Cecal bile acids in gastric-bypass male Wistar rats with and without antibiotics

Male Wistar rats that had undergone Roux-en-Y gastric bypass received ampicillin, vancomycin, neomycin and metronidazole in their drinking water from four weeks after surgery. Their cecal bile acids were compared with those of bypass rats without antibiotics. The cocktail depletes the gut bacteria that deconjugate and modify bile acids.

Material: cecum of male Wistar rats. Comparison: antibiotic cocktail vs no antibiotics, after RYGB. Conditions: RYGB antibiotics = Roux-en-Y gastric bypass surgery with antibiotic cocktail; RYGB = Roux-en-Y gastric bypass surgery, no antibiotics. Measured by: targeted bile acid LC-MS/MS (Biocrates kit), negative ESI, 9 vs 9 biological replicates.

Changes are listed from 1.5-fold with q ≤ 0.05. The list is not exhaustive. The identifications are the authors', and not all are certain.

Of 20 compounds tested, 3 were higher and 4 lower in “RYGB antibiotics” than in “RYGB”.

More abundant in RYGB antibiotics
Taurocholic acid: 25x; Cholic acid: 17x; Tauromuricholic acid: 8.2x.

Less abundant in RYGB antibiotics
Deoxycholic acid: 93x; Chenodeoxycholic acid: 25x; Ursodeoxycholic acid: 18x; omega-Muricholic acid: 3.5x.

Antibiotics raise taurocholic, cholic and tauromuricholic acid in the cecum. They lower deoxycholic, chenodeoxycholic, ursodeoxycholic and omega-muricholic acid, a pattern consistent with lost bacterial bile acid metabolism.